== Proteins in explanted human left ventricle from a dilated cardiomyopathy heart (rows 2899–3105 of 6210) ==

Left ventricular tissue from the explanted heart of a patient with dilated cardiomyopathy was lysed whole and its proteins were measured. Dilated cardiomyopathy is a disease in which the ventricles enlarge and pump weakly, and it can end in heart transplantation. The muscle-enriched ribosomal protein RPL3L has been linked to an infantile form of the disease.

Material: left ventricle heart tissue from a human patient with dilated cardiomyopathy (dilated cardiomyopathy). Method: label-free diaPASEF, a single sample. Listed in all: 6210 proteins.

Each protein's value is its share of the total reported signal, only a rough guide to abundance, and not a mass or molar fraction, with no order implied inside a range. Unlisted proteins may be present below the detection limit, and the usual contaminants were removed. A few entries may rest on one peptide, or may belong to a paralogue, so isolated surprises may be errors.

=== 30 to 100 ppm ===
{"gene name": "ABCC1", "protein name": "Multidrug resistance-associated protein 1"}
{"gene name": "ABLIM3", "protein name": "Actin-binding LIM protein 3"}
{"gene name": "ACP2", "protein name": "Lysosomal acid phosphatase"}
{"gene name": "ADA", "protein name": "Adenosine deaminase"}
{"gene name": "ADAMTS16", "protein name": "A disintegrin and metalloproteinase with thrombospondin motifs 16"}
{"gene name": "AGPAT3", "protein name": "1-acyl-sn-glycerol-3-phosphate acyltransferase gamma"}
{"gene name": "ALDH18A1", "protein name": "Delta-1-pyrroline-5-carboxylate synthase"}
{"gene name": "AMDHD2", "protein name": "N-acetylglucosamine-6-phosphate deacetylase"}
{"gene name": "ARAP1", "protein name": "Arf-GAP with Rho-GAP domain, ANK repeat and PH domain-containing protein 1"}
{"gene name": "ARFGAP1", "protein name": "ADP-ribosylation factor GTPase-activating protein 1"}
{"gene name": "ARFGEF2", "protein name": "Brefeldin A-inhibited guanine nucleotide-exchange protein 2"}
{"gene name": "ARHGAP10", "protein name": "Rho GTPase-activating protein 10"}
{"gene name": "ARHGEF6", "protein name": "Rho guanine nucleotide exchange factor 6"}
{"gene name": "ARSA", "protein name": "Arylsulfatase A"}
{"gene name": "AS3MT", "protein name": "Arsenite methyltransferase"}
{"gene name": "ATL2", "protein name": "Atlastin-2"}
{"gene name": "ATP6V1C1", "protein name": "V-type proton ATPase subunit C 1"}
{"gene name": "ATP8A1", "protein name": "Phospholipid-transporting ATPase IA"}
{"gene name": "BABAM2", "protein name": "BRISC and BRCA1-A complex member 2"}
{"gene name": "BAG5", "protein name": "BAG family molecular chaperone regulator 5"}
{"gene name": "C6", "protein name": "Complement component C6"}
{"gene name": "C8A", "protein name": "Complement component C8 alpha chain"}
{"gene name": "CAMK2A", "protein name": "Calcium/calmodulin-dependent protein kinase type II subunit alpha"}
{"gene name": "CAPS", "protein name": "Calcyphosin"}
{"gene name": "CARS2", "protein name": "Probable cysteine--tRNA ligase, mitochondrial"}
{"gene name": "CCDC43", "protein name": "Coiled-coil domain-containing protein 43"}
{"gene name": "CCS", "protein name": "Copper chaperone for superoxide dismutase"}
{"gene name": "CD9", "protein name": "CD9 antigen"}
{"gene name": "CDC42BPB", "protein name": "Serine/threonine-protein kinase MRCK beta"}
{"gene name": "CENPV", "protein name": "Centromere protein V"}
{"gene name": "CHKB", "protein name": "Choline/ethanolamine kinase"}
{"gene name": "CNIH4", "protein name": "Protein cornichon homolog 4"}
{"gene name": "CNPY3", "protein name": "Protein canopy homolog 3"}
{"gene name": "COBL", "protein name": "Protein cordon-bleu"}
{"gene name": "COMMD3", "protein name": "COMM domain-containing protein 3"}
{"gene name": "COMMD5", "protein name": "COMM domain-containing protein 5"}
{"gene name": "CORO7", "protein name": "Coronin-7"}
{"gene name": "CPQ", "protein name": "Carboxypeptidase Q"}
{"gene name": "CPVL", "protein name": "Probable serine carboxypeptidase CPVL"}
{"gene name": "CRBN", "protein name": "Protein cereblon"}
{"gene name": "CTF1", "protein name": "Cardiotrophin-1"}
{"gene name": "CTNNBL1", "protein name": "Beta-catenin-like protein 1"}
{"gene name": "DAB2IP", "protein name": "Disabled homolog 2-interacting protein"}
{"gene name": "DCTD", "protein name": "Deoxycytidylate deaminase"}
{"gene name": "DCTN5", "protein name": "Dynactin subunit 5"}
{"gene name": "DNAJB1", "protein name": "DnaJ homolog subfamily B member 1"}
{"gene name": "DNAJC7", "protein name": "DnaJ homolog subfamily C member 7"}
{"gene name": "DNM3", "protein name": "Dynamin-3"}
{"gene name": "DOCK9", "protein name": "Dedicator of cytokinesis protein 9"}
{"gene name": "DOK7", "protein name": "Protein Dok-7"}
{"gene name": "DPP9", "protein name": "Dipeptidyl peptidase 9"}
{"gene name": "ECM1", "protein name": "Extracellular matrix protein 1"}
{"gene name": "EFEMP2", "protein name": "EGF-containing fibulin-like extracellular matrix protein 2"}
{"gene name": "EGLN1", "protein name": "Egl nine homolog 1"}
{"gene name": "EIF2AK2", "protein name": "Interferon-induced, double-stranded RNA-activated protein kinase"}
{"gene name": "EIF2B5", "protein name": "Translation initiation factor eIF2B subunit epsilon"}
{"gene name": "EIF4B", "protein name": "Eukaryotic translation initiation factor 4B"}
{"gene name": "EML2", "protein name": "Echinoderm microtubule-associated protein-like 2"}
{"gene name": "ENAH", "protein name": "Protein enabled homolog"}
{"gene name": "ENDOD1", "protein name": "Endonuclease domain-containing 1 protein"}
{"gene name": "EPB42", "protein name": "Protein 4.2"}
{"gene name": "EPS15", "protein name": "Epidermal growth factor receptor substrate 15"}
{"gene name": "ERI3", "protein name": "ERI1 exoribonuclease 3"}
{"gene name": "ERLIN1", "protein name": "Erlin-1"}
{"gene name": "EXOC3", "protein name": "Exocyst complex component 3"}
{"gene name": "FAM3C", "protein name": "Protein FAM3C"}
{"gene name": "FASN", "protein name": "Fatty acid synthase"}
{"gene name": "FBLIM1", "protein name": "Filamin-binding LIM protein 1"}
{"gene name": "GABARAPL1", "protein name": "Gamma-aminobutyric acid receptor-associated protein-like 1"}
{"gene name": "GAPVD1", "protein name": "GTPase-activating protein and VPS9 domain-containing protein 1"}
{"gene name": "GET4", "protein name": "Golgi to ER traffic protein 4 homolog"}
{"gene name": "GFM2", "protein name": "Ribosome-releasing factor 2, mitochondrial"}
{"gene name": "GGA1", "protein name": "ADP-ribosylation factor-binding protein GGA1"}
{"gene name": "GNAI1", "protein name": "Guanine nucleotide-binding protein G(i) subunit alpha-1"}
{"gene name": "GNL1", "protein name": "Guanine nucleotide-binding protein-like 1"}
{"gene name": "GOLGA3", "protein name": "Golgin subfamily A member 3"}
{"gene name": "GOLT1B", "protein name": "Vesicle transport protein GOT1B"}
{"gene name": "GRAMD4", "protein name": "GRAM domain-containing protein 4"}
{"gene name": "HDAC1/HDAC2", "protein name": "Histone deacetylase 1"}
{"gene name": "HEMK2", "protein name": "Methyltransferase HEMK2"}
{"gene name": "HTATSF1", "protein name": "17S U2 SnRNP complex component HTATSF1"}
{"gene name": "HYCC1", "protein name": "Hyccin"}
{"gene name": "IGBP1", "protein name": "Immunoglobulin-binding protein 1"}
{"gene name": "IGHV3-23", "protein name": "Immunoglobulin heavy variable 3-23"}
{"gene name": "IKBIP", "protein name": "Inhibitor of nuclear factor kappa-B kinase-interacting protein"}
{"gene name": "INSR", "protein name": "Insulin receptor"}
{"gene name": "ITGB2", "protein name": "Integrin beta-2"}
{"gene name": "ITPA", "protein name": "Inosine triphosphate pyrophosphatase"}
{"gene name": "KANK3", "protein name": "KN motif and ankyrin repeat domain-containing protein 3"}
{"gene name": "KCNJ8", "protein name": "ATP-sensitive inward rectifier potassium channel 8"}
{"gene name": "KDSR", "protein name": "3-ketodihydrosphingosine reductase"}
{"gene name": "KYAT1", "protein name": "Kynurenine--oxoglutarate transaminase 1"}
{"gene name": "LNPK", "protein name": "Endoplasmic reticulum junction formation protein lunapark"}
{"gene name": "LPL", "protein name": "Lipoprotein lipase"}
{"gene name": "LRRC39", "protein name": "Leucine-rich repeat-containing protein 39"}
{"gene name": "LSS", "protein name": "Lanosterol synthase"}
{"gene name": "LYRM1", "protein name": "LYR motif-containing protein 1"}
{"gene name": "MAN2C1", "protein name": "Alpha-mannosidase 2C1"}
{"gene name": "MAP1LC3B2/MAP1LC3B", "protein name": "Microtubule-associated protein 1 light chain 3 beta 2"}
{"gene name": "MIEF2", "protein name": "Mitochondrial dynamics protein MID49"}
{"gene name": "MKRN1", "protein name": "E3 ubiquitin-protein ligase makorin-1"}
{"gene name": "MME", "protein name": "Neprilysin"}
{"gene name": "MPDU1", "protein name": "Mannose-P-dolichol utilization defect 1 protein"}
{"gene name": "MRPL21", "protein name": "Large ribosomal subunit protein bL21m"}
{"gene name": "MRPL22", "protein name": "Large ribosomal subunit protein uL22m"}
{"gene name": "MRPL3", "protein name": "Large ribosomal subunit protein uL3m"}
{"gene name": "MRPL38", "protein name": "Large ribosomal subunit protein mL38"}
{"gene name": "MRPL45", "protein name": "Large ribosomal subunit protein mL45"}
{"gene name": "MRPS30", "protein name": "Large ribosomal subunit protein mL65"}
{"gene name": "MSRB3", "protein name": "Methionine-R-sulfoxide reductase B3"}
{"gene name": "MTIF3", "protein name": "Translation initiation factor IF-3, mitochondrial"}
{"gene name": "MYLK", "protein name": "Myosin light chain kinase, smooth muscle"}
{"gene name": "MYO18B", "protein name": "Unconventional myosin-XVIIIb"}
{"gene name": "MYO1D", "protein name": "Unconventional myosin-Id"}
{"gene name": "NAA10", "protein name": "N-alpha-acetyltransferase 10"}
{"gene name": "NCAPH2", "protein name": "Condensin-2 complex subunit H2"}
{"gene name": "NCK1", "protein name": "SH2/SH3 adapter protein NCK1"}
{"gene name": "NOP58", "protein name": "Nucleolar protein 58"}
{"gene name": "NPEPL1", "protein name": "Probable aminopeptidase NPEPL1"}
{"gene name": "NQO2", "protein name": "Ribosyldihydronicotinamide dehydrogenase [quinone]"}
{"gene name": "NRBP1", "protein name": "Nuclear receptor-binding protein"}
{"gene name": "NSMF", "protein name": "NMDA receptor synaptonuclear signaling and neuronal migration factor"}
{"gene name": "NUDCD1", "protein name": "NudC domain-containing protein 1"}
{"gene name": "NUP50", "protein name": "Nuclear pore complex protein Nup50"}
{"gene name": "OSBPL1A", "protein name": "Oxysterol-binding protein-related protein 1"}
{"gene name": "OXA1L", "protein name": "Mitochondrial inner membrane protein OXA1L"}
{"gene name": "PACS1", "protein name": "Phosphofurin acidic cluster sorting protein 1"}
{"gene name": "PDE12", "protein name": "2',5'-phosphodiesterase 12"}
{"gene name": "PEF1", "protein name": "Peflin"}
{"gene name": "PEX19", "protein name": "Peroxisomal biogenesis factor 19"}
{"gene name": "PGAM4", "protein name": "Probable phosphoglycerate mutase 4"}
{"gene name": "PICK1", "protein name": "PRKCA-binding protein"}
{"gene name": "PISD", "protein name": "Phosphatidylserine decarboxylase proenzyme, mitochondrial"}
{"gene name": "PLXNB2", "protein name": "Plexin-B2"}
{"gene name": "PML", "protein name": "Protein PML"}
{"gene name": "PNPLA8", "protein name": "Calcium-independent phospholipase A2-gamma"}
{"gene name": "POLG2", "protein name": "DNA polymerase subunit gamma-2"}
{"gene name": "POLR2H", "protein name": "DNA-directed RNA polymerases I, II, and III subunit RPABC3"}
{"gene name": "PPP1R3A", "protein name": "Protein phosphatase 1 regulatory subunit 3A"}
{"gene name": "PPP2R5E", "protein name": "Serine/threonine-protein phosphatase 2A 56 kDa regulatory subunit epsilon isoform"}
{"gene name": "PRAF2", "protein name": "PRA1 family protein 2"}
{"gene name": "PRKCB/PRKCA", "protein name": "Protein kinase C beta type"}
{"gene name": "PSMB6", "protein name": "Proteasome subunit beta type-6"}
{"gene name": "Q6ZSR9", "protein name": "Uncharacterized protein FLJ45252"}
{"gene name": "RAB28", "protein name": "Ras-related protein Rab-28"}
{"gene name": "RAB3D/RAP1B/RAP1A", "protein name": "Ras-related protein Rab-3D"}
{"gene name": "RAB3GAP1", "protein name": "Rab3 GTPase-activating protein catalytic subunit"}
{"gene name": "RAB3GAP2", "protein name": "Rab3 GTPase-activating protein non-catalytic subunit"}
{"gene name": "RABGGTB", "protein name": "Geranylgeranyl transferase type-2 subunit beta"}
{"gene name": "RBM20", "protein name": "RNA-binding protein 20"}
{"gene name": "RBPMS2/RBPMS", "protein name": "RNA-binding protein with multiple splicing 2"}
{"gene name": "RETREG1", "protein name": "Reticulophagy regulator 1"}
{"gene name": "RIC8A", "protein name": "Chaperone Ric-8A"}
{"gene name": "RNF14", "protein name": "E3 ubiquitin-protein ligase RNF14"}
{"gene name": "ROR1", "protein name": "Inactive tyrosine-protein kinase transmembrane receptor ROR1"}
{"gene name": "RPAP1", "protein name": "RNA polymerase II-associated protein 1"}
{"gene name": "SAA4", "protein name": "Serum amyloid A-4 protein"}
{"gene name": "SAR1B", "protein name": "Small COPII coat GTPase SAR1B"}
{"gene name": "SCAF4", "protein name": "SR-related and CTD-associated factor 4"}
{"gene name": "SCN7A", "protein name": "Sodium channel protein type 7 subunit alpha"}
{"gene name": "SCO2", "protein name": "Protein SCO2 homolog, mitochondrial"}
{"gene name": "SEC23IP", "protein name": "SEC23-interacting protein"}
{"gene name": "SEPSECS", "protein name": "O-phosphoseryl-tRNA(Sec) selenium transferase"}
{"gene name": "SERINC1", "protein name": "Serine incorporator 1"}
{"gene name": "SERPINA7", "protein name": "Thyroxine-binding globulin"}
{"gene name": "SFRP1", "protein name": "Secreted frizzled-related protein 1"}
{"gene name": "SIAE", "protein name": "Sialate O-acetylesterase"}
{"gene name": "SIGLEC1", "protein name": "Sialoadhesin"}
{"gene name": "SIPA1", "protein name": "Signal-induced proliferation-associated protein 1"}
{"gene name": "SLC20A2", "protein name": "Sodium-dependent phosphate transporter 2"}
{"gene name": "SLC2A1", "protein name": "Solute carrier family 2, facilitated glucose transporter member 1"}
{"gene name": "SLC66A3", "protein name": "Solute carrier family 66 member 3"}
{"gene name": "SNRPA1", "protein name": "U2 small nuclear ribonucleoprotein A'"}
{"gene name": "SNX4", "protein name": "Sorting nexin-4"}
{"gene name": "SPARCL1", "protein name": "SPARC-like protein 1"}
{"gene name": "SPATS2L", "protein name": "SPATS2-like protein"}
{"gene name": "SRP72", "protein name": "Signal recognition particle subunit SRP72"}
{"gene name": "SRSF2", "protein name": "Serine/arginine-rich splicing factor 2"}
{"gene name": "ST3GAL6", "protein name": "Type 2 lactosamine alpha-2,3-sialyltransferase"}
{"gene name": "STARD7", "protein name": "StAR-related lipid transfer protein 7, mitochondrial"}
{"gene name": "STK4/STK3", "protein name": "Serine/threonine-protein kinase 4"}
{"gene name": "SUGP2", "protein name": "SURP and G-patch domain-containing protein 2"}
{"gene name": "SYNE2", "protein name": "Nesprin-2"}
{"gene name": "TAPBP", "protein name": "Tapasin"}
{"gene name": "TEFM", "protein name": "Transcription elongation factor, mitochondrial"}
{"gene name": "TK2", "protein name": "Thymidine kinase 2, mitochondrial"}
{"gene name": "TMEM126B", "protein name": "Complex I assembly factor TMEM126B, mitochondrial"}
{"gene name": "TNPO3", "protein name": "Transportin-3"}
{"gene name": "TPD52", "protein name": "Tumor protein D52"}
{"gene name": "TRAPPC4", "protein name": "Trafficking protein particle complex subunit 4"}
{"gene name": "TRIP10", "protein name": "Cdc42-interacting protein 4"}
{"gene name": "TRIP12", "protein name": "E3 ubiquitin-protein ligase TRIP12"}
{"gene name": "TRPT1", "protein name": "tRNA 2'-phosphotransferase 1"}
{"gene name": "UBE4B", "protein name": "Ubiquitin conjugation factor E4 B"}
{"gene name": "UBL5", "protein name": "Ubiquitin-like protein 5"}
{"gene name": "UBTF", "protein name": "Nucleolar transcription factor 1"}
{"gene name": "UFSP2", "protein name": "Ufm1-specific protease 2"}
{"gene name": "UNG", "protein name": "Uracil-DNA glycosylase"}
{"gene name": "UPF1", "protein name": "Regulator of nonsense transcripts 1"}
{"gene name": "USP2", "protein name": "Ubiquitin carboxyl-terminal hydrolase 2"}
{"gene name": "VPS16", "protein name": "Vacuolar protein sorting-associated protein 16 homolog"}
{"gene name": "VPS41", "protein name": "Vacuolar protein sorting-associated protein 41 homolog"}
{"gene name": "VWA1", "protein name": "von Willebrand factor A domain-containing protein 1"}
{"gene name": "WASHC3", "protein name": "WASH complex subunit 3"}
{"gene name": "WDFY1", "protein name": "WD repeat and FYVE domain-containing protein 1"}
{"gene name": "WDR77", "protein name": "Methylosome protein WDR77"}
{"gene name": "XPOT", "protein name": "Exportin-T"}